XP_001929028.1 (glutaredoxin-related protein 5, mitochondrial) in Sus scrofa

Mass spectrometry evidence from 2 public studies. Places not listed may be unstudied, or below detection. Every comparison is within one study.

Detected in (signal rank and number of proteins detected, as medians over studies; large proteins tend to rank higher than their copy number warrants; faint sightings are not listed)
* heart [#640 of 1300 (2 studies, 600 to 690)]
* skeletal muscle (thigh) [#1000 of 1700 (1 study)]
* skeletal muscle (upper arm) [#990 of 1600 (1 study)]

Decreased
* skeletal muscle of domestic pigs | DMD exon 52 deletion vs wild type, younger than 1 week | 1.7× (n=4)